Title: Brain lipids in Fads2 knockout versus wild-type male mice, positive-ion LC-MS/MS

Fads2 encodes delta-6 desaturase, the first step in making arachidonic acid and docosahexaenoic acid from dietary linoleic and alpha-linolenic acids. Whole brains from male Fads2 knockout and wild-type C57BL/6J mice were profiled by reversed-phase LC-MS/MS in positive-ion mode and annotated with MS-DIAL 4.

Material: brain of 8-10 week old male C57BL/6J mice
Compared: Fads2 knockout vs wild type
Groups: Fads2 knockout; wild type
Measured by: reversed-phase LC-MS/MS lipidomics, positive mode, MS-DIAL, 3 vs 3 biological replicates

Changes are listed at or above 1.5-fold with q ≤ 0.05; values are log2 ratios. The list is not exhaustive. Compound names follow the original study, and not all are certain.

Of 620 compounds tested, 52 were higher and 61 lower in “Fads2 knockout” than in “wild type”.

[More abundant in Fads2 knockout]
PI 36:5 — +3.3, 3/3 agree
DG 18:0_20:5 — +2.0, 3/3 agree
PE P-20:2/22:6 — +2.0, 3/3 agree
LPC 20:2 — +2.0, 3/3 agree
PC 36:5 — +1.9, 3/3 agree
PE 42:5 — +1.9, 3/3 agree
PS 42:8 — +1.9, 3/3 agree
PS 22:5_22:6 — +1.8, 3/3 agree
PC 16:0_20:5 — +1.8, 3/3 agree
PS 44:11 — +1.8, 3/3 agree
PS 44:8 — +1.8, 3/3 agree
PE 16:0_20:5 — +1.8, 3/3 agree
PE P-18:0/24:5 — +1.8, 3/3 agree
PI 34:2 — +1.7, 3/3 agree
LPE 20:5 — +1.7, 3/3 agree
PC 42:8 — +1.7, 3/3 agree
PE 18:1_18:2 — +1.6, 3/3 agree
PE P-18:1/22:5 — +1.5, 3/3 agree
CAR 20:5 — +1.5, 3/3 agree
PC 18:0_20:2 — +1.5, 3/3 agree
PC 16:0_18:2 — +1.4, 3/3 agree
PI 38:3 — +1.3, 3/3 agree
PE O-36:5 — +1.2, 3/3 agree
CL 34:2_36:4 — +1.2, 3/3 agree
LPE 18:2 — +1.2, 3/3 agree
PE 34:3 — +1.2, 3/3 agree
PS 42:11 — +1.1, 3/3 agree
PE 16:0_18:2 — +1.1, 3/3 agree
LPC 18:2 — +1.1, 3/3 agree
PE 38:5 — +1.1, 3/3 agree
CL 36:3_36:3 — +1.1, 3/3 agree
CE 20:5 — +1.0, 3/3 agree
CL 36:4_36:4 — +1.0, 3/3 agree
PC 18:1_18:2 — +1.0, 3/3 agree
PC 40:3 — +1.0, 3/3 agree
CL 34:2_38:6 — +1.0, 3/3 agree
PE P-18:1/20:5 — +1.0, 3/3 agree
PS 36:3 — +1.0, 3/3 agree
PC 52:5 — +1.0, 3/3 agree
PC 34:2 — +0.9, 3/3 agree
PI 40:7 — +0.8, 3/3 agree
CL 36:3_38:6 — +0.8, 3/3 agree
PE P-18:2/22:6 — +0.8, 3/3 agree
PE 18:0_20:2 — +0.8, 3/3 agree
PE P-18:1/16:1 — +0.8, 3/3 agree
PC 40:6 — +0.8, 3/3 agree
PC 18:2_22:6 — +0.7, 3/3 agree
CL 38:5_38:6 — +0.7, 3/3 agree
PE 40:5 — +0.7, 3/3 agree
PC 42:5 — +0.7, 3/3 agree
PE 38:6 — +0.6, 3/3 agree
PC 36:4 — +0.6, 3/3 agree

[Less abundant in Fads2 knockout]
BMP 20:4_22:6 — -1.9, 3/3 agree
PE P-18:0/22:5 — -1.8, 3/3 agree
PE P-16:0/20:3 — -1.7, 3/3 agree
PE 36:5 — -1.6, 3/3 agree
PS 42:10 — -1.6, 3/3 agree
PC 16:0_20:3 — -1.6, 3/3 agree
PS 36:4 — -1.6, 3/3 agree
PC 18:0_20:3 — -1.5, 3/3 agree
PC 52:4 — -1.5, 3/3 agree
PC 50:4 — -1.4, 3/3 agree
PC O-40:9 — -1.4, 3/3 agree
CE 20:3 — -1.4, 3/3 agree
CE 20:4 — -1.4, 3/3 agree
PE P-16:0/22:4 — -1.3, 3/3 agree
PE 44:10 — -1.3, 3/3 agree
PC 44:5 — -1.3, 3/3 agree
PS 18:0_22:4 — -1.3, 3/3 agree
PE 18:0_22:4 — -1.2, 3/3 agree
PE P-18:0/22:4 — -1.2, 3/3 agree
PC 54:5 — -1.2, 3/3 agree
PE 16:0_20:4 — -1.2, 3/3 agree
PE P-20:0/20:4 — -1.2, 3/3 agree
PC 34:4 — -1.1, 3/3 agree
PI 40:8 — -1.1, 3/3 agree
PE P-18:1/20:3 — -1.1, 3/3 agree
LPC 20:4 — -1.1, 3/3 agree
PS 42:9 — -1.1, 3/3 agree
PC 40:4 — -1.1, 3/3 agree
PC 16:0_22:4 — -1.1, 3/3 agree
PE 42:4 — -1.1, 3/3 agree
PC 16:0_20:4 — -1.1, 3/3 agree
PC 42:4 — -1.0, 3/3 agree
CL 38:5_40:7 — -1.0, 3/3 agree
PE 38:4 — -1.0, 3/3 agree
PC 54:4 — -1.0, 3/3 agree
PE P-18:0/20:4 — -1.0, 3/3 agree
CAR 20:4 — -1.0, 3/3 agree
CL 38:4_40:7 — -1.0, 3/3 agree
PE 18:1_20:4 — -1.0, 3/3 agree
PC 18:0_20:4 — -1.0, 3/3 agree
CL 40:7_42:10 — -1.0, 3/3 agree
PE P-18:0/20:3 — -1.0, 3/3 agree
PS 18:0_20:4 — -0.9, 3/3 agree
PS 38:5 — -0.9, 3/3 agree
PE P-16:0/20:4 — -0.9, 3/3 agree
CL 40:7_40:7 — -0.9, 3/3 agree
LPE 20:4 — -0.9, 3/3 agree
PC 38:4 — -0.9, 3/3 agree
PS 44:10 — -0.8, 3/3 agree
CL 82:17 — -0.8, 3/3 agree
CL 36:1_38:5 — -0.8, 3/3 agree
PC 18:1_20:4 — -0.8, 3/3 agree
CL 36:2_36:2 — -0.8, 3/3 agree
PE P-18:1/24:4 — -0.7, 3/3 agree
PI 40:4 — -0.7, 3/3 agree
CL 38:4_38:5 — -0.7, 3/3 agree
PC 40:5 — -0.7, 3/3 agree
DG 18:0_20:4 — -0.7, 3/3 agree
PE P-18:0/24:4 — -0.6, 3/3 agree
PE P-18:1/20:4 — -0.6, 3/3 agree
PE 18:0_20:4 — -0.6, 3/3 agree

PI 36:5 rises almost 10-fold, and species carrying 20:5 or 18:2 chains rise about two- to four-fold. Species with 20:3, 20:4 and 22:4 chains, including PE plasmalogens and cholesteryl esters, fall about 1.5- to 3.7-fold. Many rows are named only by total composition, so the chains behind them are not resolved.